Polar metabolite content of the distal small intestine lumen in control mice

This sample is the luminal contents of the distal small intestine (ileal region) of C57BL/6 mice given vehicle drinking water for 24 hours, as controls for amoxicillin treatment. The ileum is where most conjugated bile acids are reabsorbed and where bacterial numbers begin to rise. Metabolites were detected by untargeted reversed-phase LC-MS/MS in positive ion mode.

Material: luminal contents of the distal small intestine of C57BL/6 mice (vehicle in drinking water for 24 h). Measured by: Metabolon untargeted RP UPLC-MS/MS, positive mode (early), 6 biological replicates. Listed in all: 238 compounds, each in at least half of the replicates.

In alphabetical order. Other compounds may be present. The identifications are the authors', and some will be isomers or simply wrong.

1-Methyl-4-imidazoleacetic acid
1-Methyl-5-imidazoleacetic acid
1-Methyladenine
1-Methyladenosine
1-Methylhistamine	seen in 5 of 6
1-Methylhistidine
1-Methylinosine	seen in 5 of 6
1-Methylnicotinamide
1-Pyrroline-5-carboxylic acid
1-Ribosylimidazoleacetic acid (tentative)
2'-O-Methylcytidine
2-Aminophenol
2-Hydroxyglutaric acid
2-Hydroxyquinoline
2-Oxoarginine (tentative)
3-Amino-2-piperidone
3-Hydroxyisovalerylcarnitine	seen in 5 of 6
3-Methylcytidine	seen in 4 of 6
3-Methylhistidine
3-Ureidopropionic acid
4-Guanidinobutanoic acid
5'-Methylthioadenosine
5-Hydroxylysine
5-Methyl-2'-deoxycytidine
5-Methylcytosine
6-Hydroxydaidzein
7-Methylguanine
Adenine
Adenosine
ADMA or SDMA
Ala-Leu-Ala
Alanine
Alanylhistidine
Alanyllysine
Alanylproline
alpha-Glutamylglutamic acid
Anserine
Arginine
Argininic acid (tentative)
Argininosuccinic acid
Asp-Asp
Asparagine
Aspartic acid
beta-Alanine
Betaine
Betonicine
Biotin	seen in 5 of 6
CAR 2:0
CAR 3:0
CAR 3:0;DC
CAR 4:0
CAR 4:0;OH
CAR 5:0
CAR 5:0;DC	seen in 5 of 6
CAR 6:0
Carboxyethyl-GABA
Carboxymethylproline
Carnitine
Choline
cis-Urocanic acid
Citrulline
CMP
Creatine
Creatinine
Cyclo(His-Pro)
Cystathionine
Cysteine
Cysteinesulfinic acid
Cysteinylglycine
Cysteinylglycine disulfide (tentative)
Cystine
Cytidine
Cytosine
dAMP
dCMP
Deoxyadenosine
Deoxycarnitine
Deoxycytidine
Deoxymugineic acid
dGMP
Diacetylchitobiose
Diaminopimelic acid
Dihydrobiopterin
Dimethylglycine
Dimethylguanidino valeric acid (tentative)
Dipicolinic acid
Ectoine
Ergothioneine
Formiminoglutamic acid
Fructosyllysine
Galactosylhydroxylysine
gamma-Glutamyl-epsilon-lysine
gamma-Glutamylalanine
gamma-Glutamylcitrulline (tentative)
gamma-Glutamylglutamic acid
gamma-Glutamylglutamine
gamma-Glutamylglycine
gamma-Glutamylhistidine
gamma-Glutamylisoleucine (tentative)
gamma-Glutamylleucine
gamma-Glutamyllysine
gamma-Glutamylmethionine
gamma-Glutamylphenylalanine
gamma-Glutamylserine
gamma-Glutamylthreonine
gamma-Glutamyltryptophan
Glutamic acid
Glutamic acid 5-methyl ester
Glutamine
Glutaminylleucine
Glycerol 3-phosphate
Glycerophosphocholine
Glycerophosphoethanolamine
Glycerophosphoglycerol
Glycerophosphoinositol (tentative)
Glycerophosphoserine (tentative)
Glycine
Glycylisoleucine
Glycylleucine
Glycylproline
Glycylvaline
GMP	seen in 5 of 6
Guanidoacetic acid
Guanine
Hercynine (tentative)
Histamine	seen in 5 of 6
Histidylalanine
Homocitrulline
Homostachydrine (tentative)
Hydroxymethylpyrimidine
Hydroxytrimethyllysine (tentative)
Hypotaurine
Imidazoleacetic acid
Imidazolelactic acid
Inosine
Isoleucine
Kynurenine
Leucine
Leucylglutamine (tentative)
Leucylglycine
Leucylhydroxyproline (tentative)
Lys-Leu
Lysine
Lysylalanine
Methionine
Methionine sulfone
Methionine sulfoxide
Methylguanidine
Methylphosphate
N,N,N-Trimethyl-alanylproline betaine
N,N-Dimethyl-5-aminovaleric acid	seen in 3 of 6
N,N-Dimethyl-Pro-Pro
N-Acetyl-1-methylhistidine (tentative)
N-Acetylagmatine	seen in 3 of 6
N-Acetylarginine
N-Acetylasparagine
N-Acetylcadaverine
N-Acetylcitrulline
N-Acetylcysteine
N-Acetylglucosamine or N-Acetylgalactosamine
N-Acetylglucosaminylasparagine
N-Acetylglutamic acid
N-Acetylhistamine
N-Acetylhistidine
N-Acetylisoputreanine
N-Acetylmethionine sulfoxide
N-Acetylneuraminic acid
N-Acetylproline
N-Acetylputrescine
N-Acetylserine
N-alpha-Acetylornithine
N-Carbamoylputrescine	seen in 4 of 6
N-Methyl-GABA
N-Monomethylarginine
N1,N10-Dicoumaroylspermidine
N1,N8-Diacetylspermidine (tentative)	seen in 4 of 6
N1-Acetylspermidine
N1-Methyl-2-pyridone-5-carboxamide
N1-Methyl-4-pyridone-3-carboxamide
N2,N2-Dimethylguanosine
N6,N6,N6-Trimethyllysine
N6,N6-Dimethyllysine
N6-Carboxymethyllysine
N6-Methyladenosine
N6-Methyllysine
Nicotianamine
Nicotinamide riboside
Nicotinic acid
Nicotinic acid riboside
o-Tyrosine
Ornithine
Oxindolylalanine
Pantetheine	seen in 4 of 6
Pantothenic acid
Phe-Ala
Phe-Gly
Phenethylamine
Phenylalanine
Phosphocholine
Phosphoethanolamine
Picolinic acid
Piperidine	seen in 5 of 6
Pro-Hyp-Pro
Proline
Prolylalanine
Prolylglycine
Prolylproline
Pyridoxal
Pyridoxamine
Pyrraline
Quinolinic acid
Riboflavin
S-Methylcysteine
Sarcosine
Serine
Serotonin
Spermidine
Stachydrine
Succinylcarnitine
Taurine
Tauromuricholic acid
Thiamine
Thioproline
Threonine
Threonylphenylalanine
trans-4-Hydroxyproline
Trigonelline
Trimethylamine N-oxide
Tryptophan
Tryptophylglycine
Tyrosine
UMP
Uracil
Uric acid
Urocanic acid
Valine
Xanthine
Xanthurenic acid

Tauromuricholic acid is still detected in this segment. The list also contains bacterial products such as diaminopimelic acid, a cell-wall amino acid, and the spore component dipicolinic acid.